## ERV29 (Erv29p) in Candida albicans

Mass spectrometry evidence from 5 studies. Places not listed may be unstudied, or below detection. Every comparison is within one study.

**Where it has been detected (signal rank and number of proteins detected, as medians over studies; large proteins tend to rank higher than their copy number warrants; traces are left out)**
cultured cells  #1200 of 3600 (3 studies, 760 to 1400)
bone marrow-derived macrophages (Mus musculus with Candida albicans)  #3600 of 9300 (1 study)

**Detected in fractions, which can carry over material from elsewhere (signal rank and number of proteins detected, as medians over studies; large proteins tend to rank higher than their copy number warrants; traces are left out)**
cultured cells, mitochondria  #550 of 2000 (1 study)